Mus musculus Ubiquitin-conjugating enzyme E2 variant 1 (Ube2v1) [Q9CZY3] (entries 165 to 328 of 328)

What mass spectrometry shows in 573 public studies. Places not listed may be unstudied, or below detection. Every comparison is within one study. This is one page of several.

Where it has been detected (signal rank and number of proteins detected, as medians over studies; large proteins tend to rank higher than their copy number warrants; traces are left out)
  nucleus pulposus — no. 1100 of 4300 (1 study)
  colon absorptive progenitor cells — no. 720 of 1600 (1 study)
  LSK hematopoietic stem and progenitor cells — no. 690 of 1500 (1 study)
  lung tumor-derived cells — no. 760 of 1800 (1 study)
  neural retina — no. 1400 of 6200 (2 studies, 1200 to 1600)
  naive CD4+ T cells — no. 1000 of 3100 (3 studies, 740 to 1200)
  bone marrow-derived dendritic cells — no. 980 of 2900 (2 studies, 880 to 1100)
  kidney — no. 1300 of 4900 (18 studies, middle half 860 to 1700)
  spleen B cells — no. 1400 of 5900 (2 studies, 570 to 2300)
  lung — no. 1400 of 5400 (16 studies, middle half 660 to 2100)
  pancreatic cancer cells — no. 1600 of 7100 (1 study)
  bone marrow — no. 1400 of 5700 (2 studies, 480 to 2400)
  synovial fluid cells — no. 1100 of 3100 (1 study)
  lung adenocarcinoma cells — no. 1400 of 5500 (1 study)
  soleus muscle — no. 920 of 2200 (4 studies, 300 to 2900)
  embryo — no. 1400 of 5400 (2 studies, 660 to 2200)
  brain endothelial cells — no. 1200 of 3700 (4 studies, 1100 to 1300)
  metaphase II oocytes — no. 830 of 1600 (1 study)
  heart — no. 1300 of 4000 (20 studies, middle half 880 to 1900)
  lung tumor — no. 1500 of 5000 (2 studies, 870 to 2000)
  tendon — no. 1100 of 3000 (2 studies, 910 to 1400)
  heart left ventricle — no. 1400 of 4600 (4 studies, 620 to 2200)
  cortical cultures — no. 1100 of 2700 (2 studies, 390 to 1800)
  Neuro-2a cells — no. 1800 of 6900 (3 studies, 500 to 2500)
  leukemia stem cells — no. 1700 of 6100 (2 studies, 870 to 2600)
  podocytes — no. 1300 of 3500 (1 study)
  mesangial cells — no. 1300 of 3500 (1 study)
  hippocampus — no. 1400 of 4100 (35 studies, middle half 630 to 1800)
  Th17 cells — no. 1300 of 3100 (1 study)
  monocytic MDSCs — no. 980 of 1900 (1 study)
  ventral tegmental area — no. 1300 of 3200 (1 study)
  sciatic nerve — no. 1300 of 3300 (3 studies, 140 to 1600)
  glomerular endothelial cells — no. 1500 of 4000 (1 study)
  extensor digitorum longus muscle — no. 950 of 1600 (1 study)
  spleen — no. 1900 of 6300 (10 studies, middle half 690 to 2700)
  Th2 cells — no. 2000 of 7200 (2 studies, 670 to 3300)
  gastric epithelial cells — no. 1600 of 4400 (1 study)
  jejunum — no. 2100 of 7600 (2 studies, 1500 to 2700)
  Hoxb8-FL cells — no. 1200 of 2600 (1 study)
  Ba/F3 cells — no. 1800 of 5300 (2 studies, 1100 to 2400)
  gonadal white adipocytes — no. 2100 of 7600 (1 study)
  dentate gyrus granule cell layer — no. 1500 of 3700 (1 study)
  intestinal epithelial cells — no. 2100 of 7300 (1 study)
  flexor digitorum brevis muscle — no. 1000 of 1700 (1 study)
  pulmonary artery smooth muscle cells — no. 1200 of 2200 (1 study)
  cortical cultures (Mus musculus with Human alphaherpesvirus 1) — no. 1600 of 4100 (1 study)
  prefrontal cortex — no. 1800 of 5100 (3 studies, 400 to 2000)
  cancer-associated fibroblasts — no. 1900 of 5500 (1 study)
  LM3 cells — no. 2000 of 5800 (1 study)
  primary neurons — no. 2500 of 9200 (1 study)
  cortical GFP-negative cells — no. 1700 of 3900 (2 studies, 1400 to 2100)
  cardiac endothelial cells — no. 1300 of 2100 (1 study)
  intestinal organoids — no. 2000 of 5300 (2 studies, 1100 to 2900)
  stomach — no. 2500 of 8000 (2 studies, 1300 to 3700)
  head — no. 2100 of 5800 (1 study)
  type II pneumocytes — no. 1100 of 1600 (1 study)
  pluripotent stem cells — no. 2400 of 7000 (1 study)
  alveolar type 2 cells — no. 1800 of 3700 (1 study)
  glomeruli — no. 2900 of 9700 (1 study)
  cortical thymic epithelial cells — no. 1600 of 2900 (1 study)
  T-cell blasts — no. 1900 of 4100 (1 study)
  skin fibroblasts — no. 2200 of 5400 (1 study)
  spinal cord macrophages — no. 2800 of 8400 (1 study)
  alveolar macrophages — no. 1900 of 4000 (1 study)
  mammary tumor cells — no. 1600 of 2700 (1 study)
  ovary — no. 2600 of 6900 (2 studies, 2500 to 2700)
  skin — no. 2300 of 5100 (2 studies, 280 to 4200)
  gastruloids — no. 2300 of 5000 (1 study)
  mast cells — no. 2600 of 6600 (1 study)
  cardiomyocytes — no. 2400 of 5800 (2 studies, 1500 to 3300)
  liver endothelial cells — no. 2100 of 4100 (1 study)
  small intestine — no. 2700 of 6900 (1 study)
  CLU177 cells — no. 2100 of 4100 (1 study)
  full-grown oocytes — no. 2000 of 3400 (1 study)
  hippocampal CA pyramidal cell layer — no. 2100 of 3800 (1 study)
  C2C12 cells — no. 2700 of 6100 (2 studies, 2600 to 2900)
  colon epithelial cells — no. 2400 of 4700 (3 studies, 1200 to 4200)
  spleen T cells — no. 2000 of 3300 (1 study)
  back skin — no. 2100 of 3600 (1 study)
  induced regulatory T cells — no. 2200 of 3800 (1 study)
  cardiac outflow tract — no. 2900 of 6200 (1 study)
  intestine — no. 3300 of 7800 (2 studies, 2900 to 3600)
  iKras PDAC cells — no. 2700 of 5100 (1 study)
  sperm — no. 2500 of 4600 (2 studies, 1800 to 3200)
  hepatoma cells — no. 3500 of 8600 (1 study)
  B16-F10 cells — no. 3300 of 7400 (1 study)
  germinal vesicle oocytes — no. 2400 of 3800 (2 studies, 670 to 4100)
  colon epithelium (Mus musculus with Citrobacter rodentium) — no. 3100 of 6300 (1 study)
  forepaw — no. 2400 of 3500 (1 study)
  adipose tissue — no. 3500 of 6500 (1 study)
  spinal cord neural stem cells — no. 3700 of 5400 (1 study)
  embryo head — no. 4500 of 7400 (1 study)
  CGR8 cells — no. 4100 of 6000 (1 study)
  liver sinusoidal endothelial cells — no. 4500 of 6500 (1 study)

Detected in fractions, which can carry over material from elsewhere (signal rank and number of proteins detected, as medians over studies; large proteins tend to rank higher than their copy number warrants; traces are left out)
  T-cell blasts, exosomes — no. 130 of 3100 (1 study)
  bone marrow, cytoplasm — no. 230 of 7300 (1 study)
  stem cells, chromatin — no. 210 of 4300 (1 study)
  iKras PDAC cells, OOPS organic phase — no. 240 of 2600 (1 study)
  hippocampus, soluble fraction — no. 190 of 1500 (1 study)
  bone marrow, membranes — no. 570 of 8900 (1 study)
  embryonic fibroblasts, cytoplasm — no. 340 of 2000 (1 study)
  astrocytes, culture medium — no. 470 of 3400 (1 study)
  hippocampus, cytosol — no. 720 of 7800 (1 study)
  cerebral cortex, cytosol — no. 780 of 8200 (1 study)
  striatum, crude synaptosomes — no. 250 of 830 (1 study)
  GT1-7 cells, light organelle pellet — no. 520 of 3500 (1 study)
  dental epithelium, nucleus — no. 440 of 2000 (1 study)
  striatum synaptosomes, synaptosomes — no. 490 of 2500 (1 study)
  frontal cortex, synaptosomes — no. 540 of 3000 (1 study)
  skeletal muscle, cytosol — no. 380 of 1500 (1 study)
  MC38 cells, culture medium — no. 450 of 1800 (1 study)
  brain and spinal cord, myelin — no. 720 of 4400 (1 study)
  E0771 LM2 cells, plasma membrane — no. 630 of 3300 (1 study)
  GT1-7 cells, mitochondria — no. 640 of 3400 (1 study)
  hippocampus, synaptosomes — no. 930 of 6600 (2 studies, 570 to 1300)
  cortical cultures, culture medium (Mus musculus with Human alphaherpesvirus 1) — no. 590 of 2600 (1 study)
  lung, soluble fraction — no. 510 of 1900 (1 study)
  embryonic stem cells, cytosol — no. 680 of 3300 (1 study)
  cancer-associated fibroblasts, culture medium — no. 690 of 3400 (1 study)
  gastrocnemius muscle, soluble fraction — no. 810 of 4300 (1 study)
  cerebral cortex, synaptosomes — no. 1100 of 8100 (1 study)
  T-cell blasts, T-cell immunological synaptosomes — no. 740 of 3300 (1 study)
  liver, cytoplasm — no. 1100 of 6600 (1 study)
  inferior colliculus, synaptosome-enriched P2 fraction — no. 990 of 4700 (1 study)
  retina outer nuclear layer, outer nuclear layer — no. 860 of 3200 (1 study)
  retina photoreceptor segments, photoreceptor segments — no. 900 of 3000 (1 study)
  liver, membranes — no. 1000 of 3400 (1 study)
  kidney, nuclear extract — no. 1700 of 7200 (1 study)
  lung, nuclear extract — no. 2200 of 7400 (1 study)

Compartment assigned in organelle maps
  cytosol (UniProt gives nucleus) — E14TG2a cells

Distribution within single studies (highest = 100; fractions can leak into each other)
  thymus 100, spleen 75, lung 18
  skeletal muscle 100, muscle-tendon junction 90, tendon 31
  brain 100, liver 56, kidney 52
  fractions of neural stem cells: cytosol 100, whole 47, nucleus 7

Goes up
  traumatic brain injury (24 h) vs sham, in FACS-sorted GFP-negative cells from the contralateral cortex of young GAD67-GFP mice: 2.1× (n=6)
  serum/LIF steady state vs 2iL ground state, in mouse E14Tg2a embryonic stem cells: 1.7× (n=3)
  epiblast-like stem cells (72 h) vs 2iL ground state, in mouse E14Tg2a embryonic stem cells: 1.8× (n=3)
  2iL to serum/LIF for 1 day vs 2iL, in mouse E14Tg2a embryonic stem cells: 1.6× (n=3)
  2iL to serum/LIF for 3 days vs 2iL, in mouse E14Tg2a embryonic stem cells: 2.1× (n=3); this study has 2 more such comparisons

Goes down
  LPS + IL-4 stimulation vs naive, in primary B cells from mouse lymph nodes, activated in culture: 1.6× (n=3)
  mTOR inhibitor (5 days) vs normal E4.5, in single pre-implantation mouse embryos: 1.9× (n=4)
  wild-type C. rodentium-attached cells (6 dpi) vs uninfected, in EpCAM+ colonic epithelial cells sorted from distal colon of C57BL/6 mice: 1.8× (n=3)
  CRM12 C. rodentium-attached cells (6 dpi) vs uninfected, in EpCAM+ colonic epithelial cells sorted from distal colon of C57BL/6 mice: 1.9× (n=3)
  RDEB vs wild type, 3-4 weeks old, in forepaws of mice: 2.4× (n=3)
  chronic restraint stress vs no stress, both on Western diet, in frontal cortex of adult male C57BL/6 mice: 1.9× (n=8)

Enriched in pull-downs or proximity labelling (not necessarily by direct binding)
  EU-labelled vs no-EU control, 0 h of NANOG degradation, in EU-RNA click-chemistry pull-downs from mouse embryonic stem cells: quantified only in EU 0 h (n=3)

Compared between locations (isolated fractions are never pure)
  MoVes vs large EVs, in extracellular vesicles from mouse 4T1 breast cancer cells: 1.7× lower (n=3)
  kidney vs brain, in Mus musculus: 2× lower (n=2)
  kidney vs liver, ZT4, in Mus musculus nuclear extract: 3.6× higher (n=3)
  kidney vs liver, ZT7, in Mus musculus nuclear extract: 3× higher (n=3)
  liver vs brain, in Mus musculus: 1.5× lower (n=2)
  liver vs brain, in Mus musculus: 1.8× lower (n=2)
  lung vs kidney, in Mus musculus: quantified only in lung (n=3)
  nucleus vs whole cell input, in mouse neural stem cells: 7.1× lower (n=4)
  nucleus vs cytosol, in mouse neural stem cells: 16× lower (n=4)
  TIS vs parental cell lysate, in Mus musculus T-cell blasts: 6.4× higher (n=3)
  exosomes vs parental cell lysate, in Mus musculus T-cell blasts: 88× higher (n=3)
  TIS vs parental cell lysate, in Mus musculus T-cell blasts: 15× higher (n=3)
  exosomes vs parental cell lysate, in Mus musculus T-cell blasts: 19× higher (n=3)
  tendon vs central muscle, in soleus muscle of mice, dissected into parts: 3× lower (n=4)
  tendon vs muscle-tendon junction, in soleus muscle of mice, dissected into parts: 2.7× lower (n=4)

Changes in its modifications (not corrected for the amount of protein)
  S146 phosphorylation (Q9CZY3): TNF vs untreated, both insulin-stimulated, in mouse 3T3-L1 adipocytes differentiated in culture: 1.8× higher (n=4)
  S146 phosphorylation (Q9CZY3): TNF vs untreated, both unstimulated, in mouse 3T3-L1 adipocytes differentiated in culture: 2.1× higher (n=4)
  S146 phosphorylation (Q9CZY3): low dose SKF vs vehicle, in striatum of mice: quantified only in vehicle (n=4)